RPS14 (Ribosomal protein S14), Canis lupus

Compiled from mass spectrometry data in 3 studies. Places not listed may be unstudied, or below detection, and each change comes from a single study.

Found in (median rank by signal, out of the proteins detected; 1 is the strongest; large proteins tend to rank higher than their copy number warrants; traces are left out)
- endothelial colony-forming cells  no. 300 of 7200 (1 study)
- SI-6 cells (Canis lupus familiaris with Influenza A virus)  no. 470 of 1300 (1 study)
- MDCK cells (Canis lupus familiaris with Influenza A virus)  no. 500 of 1300 (1 study)

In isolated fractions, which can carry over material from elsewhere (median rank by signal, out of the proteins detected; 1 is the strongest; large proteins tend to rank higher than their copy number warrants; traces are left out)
- dog uterine stromal cells, extracellular vesicles  no. 240 of 2200 (1 study)